## MRPL1 Large ribosomal subunit protein uL1m in Homo sapiens (entries 1 to 259 of 779)

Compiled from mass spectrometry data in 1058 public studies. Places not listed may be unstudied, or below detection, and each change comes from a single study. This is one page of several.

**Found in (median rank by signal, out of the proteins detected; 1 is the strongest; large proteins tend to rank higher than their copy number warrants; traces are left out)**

- N/TERT-1 keratinocytes [#660 of 6900 (1 study)]
- T-ALL cells [#880 of 7500 (1 study)]
- Huh7 cells (Homo sapiens with Severe acute respiratory syndrome coronavirus 2) [#920 of 7600 (1 study)]
- proximal tubular epithelial cells [#870 of 6400 (1 study)]
- LS1034 cells [#1000 of 7900 (1 study)]
- Huh7 cells (Homo sapiens with MERS coronavirus) [#980 of 6900 (1 study)]
- pericytes (Homo sapiens with Severe acute respiratory syndrome coronavirus 2) [#960 of 6500 (1 study)]
- Flp-In T-REx 293 cells [#1100 of 8300 (1 study)]
- Huh7 cells (Homo sapiens with SARS coronavirus) [#1000 of 6500 (1 study)]
- 293T cells (Homo sapiens with Severe acute respiratory syndrome coronavirus 2) [#1100 of 7600 (1 study)]
- heart left ventricle [#1100 of 6800 (2 studies)]
- mammary xenograft tumor (Homo sapiens with Mus musculus) [#1200 of 8100 (1 study)]
- induced hepatocytes [#1000 of 5900 (1 study)]
- pericytes (Homo sapiens with Human immunodeficiency virus 1 with Severe acute respiratory syndrome coronavirus 2) [#1100 of 6500 (1 study)]
- BLM cells [#1200 of 7700 (1 study)]
- H441 cells [#1200 of 7600 (3 studies, 820 to 1700)]
- NCI-H23 cells [#1000 of 5400 (2 studies, 840 to 1200)]
- MCF7 and T47D cells [#1200 of 7400 (1 study)]
- SW1463 cells [#1300 of 8600 (1 study)]
- Huh7 cells [#1200 of 7400 (9 studies, middle half 1200 to 2400)]
- cultured cancer cells [#1300 of 8300 (1 study)]
- GP2d cells [#1200 of 6200 (1 study)]
- KMS-34 cells [#1000 of 4700 (1 study)]
- prostate tumor orthograft (Homo sapiens with Mus musculus) [#810 of 3000 (1 study)]
- intestinal epithelial cell monolayers [#1100 of 5500 (1 study)]
- gingival epithelial cells [#510 of 1100 (1 study)]
- LS180 cells [#1600 of 11000 (1 study)]
- neural stem cells [#1400 of 8400 (2 studies, 1200 to 1600)]
- pancreatic cancer cells [#1200 of 6300 (3 studies, 1200 to 2200)]
- pericytes [#1300 of 6500 (1 study)]
- SU.86.86 cells [#1400 of 7900 (1 study)]
- SNU-C5 cells (Homo sapiens with Escherichia coli) [#1500 of 9100 (1 study)]
- BT-474 cells [#1300 of 5800 (4 studies, 1100 to 2300)]
- Calu-3 cells [#1400 of 7400 (2 studies, 770 to 2100)]
- GSC456 glioblastoma stem cells [#1400 of 7000 (1 study)]
- neural progenitor cells [#1300 of 6500 (4 studies, 270 to 1900)]
- ChiPS4 cells [#1000 of 3900 (1 study)]
- glioblastoma primary cells [#940 of 3200 (1 study)]
- enteroids [#1400 of 6300 (1 study)]
- jejunal enterocytes [#1300 of 6200 (1 study)]
- HMC3 cells [#1500 of 8100 (2 studies, 1300 to 1800)]
- CuFi-5 cells [#1000 of 3700 (1 study)]
- LNCaP AI cells [#1400 of 6700 (1 study)]
- MDA-MB-231-LM2 cells [#1300 of 5600 (1 study)]
- PSN1 cells [#1600 of 8900 (1 study)]
- MEG-01 cells [#1500 of 7300 (2 studies, 1300 to 1700)]
- glioma stem cells [#1500 of 7000 (3 studies, 970 to 1600)]
- THP-1 macrophages (Homo sapiens with Vaccinia virus) [#1500 of 7200 (1 study)]
- HT-29 cells [#1500 of 7100 (6 studies, 980 to 2200)]
- OCI-Ly1 cells [#1600 of 7900 (1 study)]
- SK-BR-3 cells [#1200 of 4400 (2 studies, 1100 to 1200)]
- SNU-C5 cells [#1600 of 8000 (1 study)]
- gastric cancer cell lines [#1500 of 7500 (1 study)]
- cervical squamous cell carcinoma cells [#1400 of 6300 (1 study)]
- low-grade serous ovarian carcinoma cell lines [#1300 of 5500 (1 study)]
- liver sinusoidal endothelial cells [#1500 of 6800 (1 study)]
- SK-MEL-147 cells [#1600 of 8000 (1 study)]
- KYSE-270 cells [#1700 of 8300 (1 study)]
- RD cells (Homo sapiens with Enterovirus A71) [#940 of 2600 (1 study)]
- SW620 cells [#1500 of 6500 (5 studies, 900 to 2700)]
- occipital artery [#1200 of 4200 (1 study)]
- jejunal enteroids [#1500 of 6700 (1 study)]
- A549 cells (Homo sapiens with Simian adenovirus Y25 with Severe acute respiratory syndrome coronavirus 2) [#1500 of 6400 (1 study)]
- A549-hACE2 cells [#1500 of 6700 (1 study)]
- RPMI-8226 cells [#1500 of 6200 (2 studies, 1400 to 1600)]
- VCaP cells [#1500 of 6300 (2 studies, 1300 to 1700)]
- AML blasts [#1400 of 5800 (2 studies, 820 to 2100)]
- U1 cells (Homo sapiens with Human immunodeficiency virus 1) [#1500 of 6400 (1 study)]
- A549-hACE2 cells (Homo sapiens with Severe acute respiratory syndrome coronavirus 2) [#1600 of 6700 (1 study)]
- EBC-1 cells [#1300 of 5000 (2 studies, 1200 to 1500)]
- acute myeloid leukemia cells [#1300 of 4300 (1 study)]
- KM12C cells [#1600 of 6800 (1 study)]
- NCI-H1975 cells [#1700 of 7900 (1 study)]
- HCT116 cells [#1400 of 5100 (34 studies, middle half 1300 to 1500)]
- JHOC-5 cells [#1600 of 6900 (2 studies, 1400 to 1800)]
- RD cells [#1700 of 7700 (2 studies, 1600 to 1900)]
- prefrontal cortex [#1800 of 8500 (1 study)]
- OKF6/TERT1 cells [#1300 of 4100 (1 study)]
- A549 cells (Homo sapiens with Severe acute respiratory syndrome coronavirus 2) [#1500 of 6000 (2 studies, 1300 to 1800)]
- lymphoma cell lines [#1900 of 9100 (1 study)]
- prostate cancer cells [#1800 of 8400 (2 studies, 1700 to 1900)]
- CD34+ hematopoietic stem/progenitor cells [#1600 of 7000 (1 study)]
- differentiated neural progenitor cells [#1500 of 5900 (1 study)]
- cholangiocytes [#1700 of 7500 (1 study)]
- MIA PaCa-2 cells [#1500 of 5200 (11 studies, middle half 1300 to 1700)]
- double-positive cells [#1500 of 5800 (1 study)]
- coronary artery endothelial cells [#1400 of 4700 (3 studies, 1300 to 2000)]
- SCC13 cells [#1300 of 4400 (1 study)]
- jejunal mucosa [#1600 of 6400 (1 study)]
- neurons [#1500 of 5800 (1 study)]
- PNT1A cells [#1500 of 5300 (1 study)]
- Caco-2 cells [#1400 of 4900 (4 studies, 1200 to 1800)]
- giant cell tumor of bone cells [#1700 of 7000 (1 study)]
- blastocyst [#1500 of 5800 (1 study)]
- HBLAK cells [#1000 of 2400 (1 study)]
- MCF10A cells [#1500 of 5600 (9 studies, middle half 1500 to 1600)]
- SW480 and SW620 cells [#1200 of 3700 (1 study)]
- iPSC-derived cardiomyocytes [#1600 of 6100 (6 studies, 1100 to 4400)]
- osteosarcoma cells [#1700 of 7100 (1 study)]
- VL-17A cells [#1600 of 6100 (1 study)]
- astrocytes (Homo sapiens with Human immunodeficiency virus 1 with Severe acute respiratory syndrome coronavirus 2) [#1500 of 5600 (1 study)]
- urothelial cells (Homo sapiens with BK polyomavirus) [#1800 of 7500 (1 study)]
- MV4-11 cells [#1600 of 6300 (6 studies, 1200 to 2300)]
- MAST109 cells [#1900 of 8700 (1 study)]
- HAP1 cells [#1700 of 7100 (10 studies, middle half 1500 to 2200)]
- telencephalic organoids [#1600 of 5900 (1 study)]
- naive pluripotent stem cells [#1400 of 4300 (1 study)]
- HT-1080 cells [#1500 of 5000 (5 studies, 1400 to 1900)]
- BE(2)-C cells [#1500 of 5400 (2 studies, 1500 to 1600)]
- colon goblet cells [#1700 of 6800 (1 study)]
- SW480 cells [#1700 of 6900 (7 studies, 730 to 3100)]
- PLB-985 cells [#1600 of 5900 (1 study)]
- peripheral blood leukemia cells [#1600 of 5600 (3 studies, 1500 to 2100)]
- iPSC-derived endothelial cells [#1700 of 6700 (1 study)]
- CD8+ CAR-T cells [#1700 of 6400 (1 study)]
- Caco-2 cells (Homo sapiens with Severe acute respiratory syndrome coronavirus 2) [#1500 of 5100 (4 studies, 1200 to 2800)]
- KM12L4a cells [#1600 of 5600 (1 study)]
- 293T cells [#1600 of 5400 (2 studies, 1100 to 2000)]
- TT cells [#1900 of 8100 (1 study)]
- peripheral blood AML blasts [#1600 of 5500 (1 study)]
- neuroepithelial stem cells [#1200 of 3200 (1 study)]
- ABC-1 cells [#1200 of 3300 (1 study)]
- A549 cells (Homo sapiens with Influenza A virus) [#1800 of 7100 (4 studies, 1000 to 2000)]
- ERα-CALUX cells [#1500 of 4700 (1 study)]
- mobilized peripheral blood CD34+ cells [#2000 of 8300 (1 study)]
- bone marrow plasma cells [#1500 of 4900 (2 studies, 1300 to 1700)]
- NCI-H292 cells [#980 of 2000 (1 study)]
- Hs 578T cells [#1600 of 5600 (2 studies, 1500 to 1700)]
- leukemic stem/progenitor cells [#1900 of 7800 (1 study)]
- THP-1 cells (Homo sapiens with Semliki Forest virus) [#1500 of 4900 (1 study)]
- SKOV3-IP1 cells [#1700 of 6300 (1 study)]
- adipocytes [#1200 of 3000 (1 study)]
- temporal artery [#1400 of 4200 (1 study)]
- patient-derived tumoroids [#1800 of 6600 (1 study)]
- NB1 cells [#2000 of 8300 (2 studies, 1800 to 2200)]
- HepG2 cells [#1700 of 5800 (21 studies, middle half 1400 to 2100)]
- HEK293T cells [#1700 of 5600 (39 studies, middle half 1300 to 2500)]
- NCI-H2030 cells [#1700 of 5600 (2 studies, 1500 to 1900)]
- EA.hy926 cells [#2000 of 7900 (2 studies, 1500 to 2400)]
- HCC1937 cells [#1400 of 4100 (1 study)]
- urothelial cells [#1900 of 7500 (1 study)]
- SK-N-BE(2) cells [#1800 of 6600 (2 studies, 1600 to 2000)]
- colon cancer cells [#1700 of 6100 (1 study)]
- limbal epithelial stem cells [#1400 of 4100 (1 study)]
- intestine [#1100 of 2600 (1 study)]
- Ramos cells [#1700 of 5500 (4 studies, 930 to 2300)]
- ovarian clear cell carcinoma cells [#1700 of 6100 (1 study)]
- NALM-6 cells [#2000 of 8100 (1 study)]
- HEK293T cells (Homo sapiens with Severe acute respiratory syndrome coronavirus 2) [#1600 of 5200 (1 study)]
- A549 cells (Homo sapiens with Influenza B virus) [#1600 of 5300 (1 study)]
- iPSC-derived podocytes [#1300 of 3400 (1 study)]
- pancreatic cancer cell lines [#1300 of 3500 (1 study)]
- iPSC-derived neurons [#1800 of 6800 (6 studies, 1600 to 5600)]
- H4 cells [#1600 of 5100 (1 study)]
- U2OS cells [#1600 of 4800 (20 studies, middle half 1400 to 1900)]
- PEO1 cells [#1800 of 6300 (1 study)]
- BT-20 cells [#1800 of 6000 (2 studies, 1600 to 2000)]
- A431 cells [#2000 of 7900 (3 studies, 1200 to 2400)]
- EGI-1 cells [#1700 of 5800 (1 study)]
- OVSAHO cells [#1600 of 5000 (1 study)]
- cancer cell lines [#1900 of 6900 (2 studies, 1700 to 2100)]
- skin tumor [#1800 of 6500 (1 study)]
- K562 cells [#1800 of 6000 (22 studies, middle half 1500 to 2000)]
- MFM223 and MDA-MB-231 cells [#1900 of 6900 (1 study)]
- DAOY cells [#1900 of 7000 (1 study)]
- stem cell-derived cerebral organoids [#1700 of 5600 (1 study)]
- induced pluripotent stem cells [#2000 of 7300 (16 studies, middle half 1700 to 2400)]
- iPSC-derived astrocytes (Homo sapiens with JC polyomavirus) [#2000 of 7600 (1 study)]
- KCNR cells [#2200 of 8700 (1 study)]
- fibroblasts (Homo sapiens with human cytomegalovirus) [#1900 of 6600 (1 study)]
- VM-Cub-1 cells [#1100 of 2400 (1 study)]
- iPSC-derived cardioids [#1600 of 4600 (1 study)]
- SK-OV-3 cells [#1600 of 4800 (3 studies, 1400 to 2000)]
- SUM159PT cells [#1700 of 5600 (5 studies, 1600 to 2700)]
- PEER cells [#1400 of 3400 (1 study)]
- astrocytes (Homo sapiens with Severe acute respiratory syndrome coronavirus 2) [#1700 of 5600 (1 study)]
- OECM-1 cells [#1900 of 6700 (1 study)]
- 143B cells [#1600 of 4500 (1 study)]
- Calu-3 cells (Homo sapiens with Severe acute respiratory syndrome coronavirus 2) [#2000 of 7400 (4 studies, 960 to 2200)]
- KBM-7 cells [#2000 of 7500 (1 study)]
- MDA-MB-231 cells [#1600 of 4900 (30 studies, middle half 1300 to 1900)]
- LNCaP cells [#1700 of 5000 (8 studies, middle half 1100 to 1800)]
- RKO cells [#1800 of 5900 (7 studies, 1700 to 3300)]
- WM239A cells [#2000 of 7200 (1 study)]
- luminal progenitor cells [#1800 of 5800 (1 study)]
- T47D cells [#1600 of 4300 (8 studies, middle half 1400 to 1800)]
- 22Rv1 cells [#1700 of 5200 (7 studies, 1300 to 2400)]
- HL-60 cells [#1800 of 5500 (4 studies, 1000 to 2000)]
- NUGC-4 cells [#1200 of 2300 (1 study)]
- Panc-1 cells [#2000 of 6600 (5 studies, 1400 to 2900)]
- A549 cells [#1900 of 6300 (26 studies, middle half 1800 to 2400)]
- renal proximal tubular epithelial cells (Homo sapiens with BK polyomavirus) [#2100 of 7500 (1 study)]
- RH36 cells [#1600 of 4300 (1 study)]
- SQ20B cells [#1400 of 3200 (1 study)]
- imBMEP-A cells [#1400 of 3500 (1 study)]
- left atrium [#1800 of 5300 (1 study)]
- iPSC-derived neural stem cells (Homo sapiens with Zika virus) [#940 of 1500 (1 study)]
- MCF-7 cells [#1900 of 6100 (22 studies, middle half 1600 to 2100)]
- MelJuSo cells [#1700 of 5000 (2 studies, 1700 to 1800)]
- renal proximal tubular epithelial cells [#2100 of 7500 (1 study)]
- NCH82 cells [#1300 of 2600 (1 study)]
- lymphoblastoid cells [#1500 of 3600 (2 studies, 960 to 2000)]
- HEL92.1.7 cells [#1900 of 5800 (1 study)]
- Jurkat cells [#1900 of 5900 (18 studies, middle half 1400 to 2700)]
- right atrium [#1800 of 5200 (2 studies, 1700 to 1900)]
- OE19 cells [#1400 of 3200 (1 study)]
- glioblastoma cells [#2000 of 6400 (5 studies, 1500 to 4400)]
- MM.1S cells [#1900 of 5600 (8 studies, middle half 1800 to 2300)]
- kidney tubular epithelial cells [#2400 of 9200 (1 study)]
- MUTZ-3 cells [#1600 of 4200 (1 study)]
- rectal cancer [#1600 of 4000 (1 study)]
- SET-2 cells [#1900 of 5900 (1 study)]
- embryonic stem cells [#2100 of 7200 (5 studies, 1200 to 2600)]
- T-REx-293 cells [#2100 of 7100 (2 studies, 2000 to 2300)]
- A549 cells (Homo sapiens with Human adenovirus C serotype 5) [#1900 of 5600 (1 study)]
- HBEC3-KT cells [#1700 of 4600 (1 study)]
- KM12SM cells [#2100 of 6700 (1 study)]
- valve interstitial cells [#2200 of 7600 (1 study)]
- THP-1 cells [#1800 of 4800 (17 studies, middle half 1700 to 1900)]
- HUVEC [#2100 of 6500 (5 studies, 1400 to 2700)]
- Ewing sarcoma xenograft tumors (Homo sapiens with Mus musculus) [#1900 of 5600 (1 study)]
- MOLT-4 cells [#1900 of 5600 (2 studies, 1400 to 2400)]
- RC-K8 cells [#2300 of 7800 (1 study)]
- IGROV1 cells [#1800 of 5200 (1 study)]
- MM6 cells [#2000 of 5900 (1 study)]
- LUHMES cells [#1800 of 4700 (2 studies, 1600 to 1900)]
- SH-SY5Y cells [#2200 of 7500 (13 studies, middle half 1900 to 2500)]
- colorectal tumor [#2000 of 6100 (3 studies, 540 to 2100)]
- Kasumi-1 cells [#1700 of 4500 (3 studies, 1500 to 2400)]
- skin organoid epidermis [#2200 of 7100 (1 study)]
- KURAMOCHI cells [#1800 of 5100 (1 study)]
- neuroblastoma cells [#1600 of 3800 (1 study)]
- 1321N1 cells [#2700 of 11000 (1 study)]
- iPSC-derived neural stem cells (Homo sapiens with Dengue virus) [#1000 of 1500 (1 study)]
- T24 cells [#2000 of 5700 (3 studies, 1800 to 2000)]
- HLE-B3 cells [#1800 of 4600 (1 study)]
- Huh1 cells [#2000 of 5900 (2 studies)]
- triple-negative breast cancer cells [#1200 of 2300 (1 study)]
- MKN45 cells [#1300 of 2400 (1 study)]
- MEL202 R625G-DEG cells [#2300 of 7900 (1 study)]
- HSC-6 cells [#1500 of 3200 (1 study)]
- HEK293 cells [#2100 of 6600 (39 studies, middle half 1800 to 2500)]
- H1299 cells [#2200 of 7300 (3 studies, 1500 to 2400)]
- iPSC-derived neural stem cells [#1000 of 1500 (1 study)]
- kidney endothelial cells [#2400 of 8500 (1 study)]
- brain endothelial cells [#2400 of 8500 (1 study)]
- liver spheroids [#2000 of 5900 (1 study)]
- OCI-AML2 cells [#1900 of 5200 (2 studies, 1500 to 2200)]
- MO3.13 cells [#1200 of 2000 (3 studies, 860 to 1300)]
- iPSC-derived neural cells [#2400 of 8300 (1 study)]
- breast [#2000 of 5900 (1 study)]
- choroid plexus organoids [#2100 of 6300 (1 study)]
- HD-MB03 cells [#1700 of 4300 (2 studies, 1400 to 2000)]
- SK-MEL-2 cells [#2100 of 6600 (1 study)]
- induced neurons [#2200 of 7000 (4 studies, 730 to 2500)]
- heart [#1700 of 4200 (3 studies, 1300 to 1700)]
- BxPC-3 cells [#1500 of 3300 (3 studies, 1500 to 1600)]
- PL-21 cells [#2000 of 5700 (1 study)]
- fibroblasts (Homo sapiens with Human betaherpesvirus 5) [#2200 of 6900 (1 study)]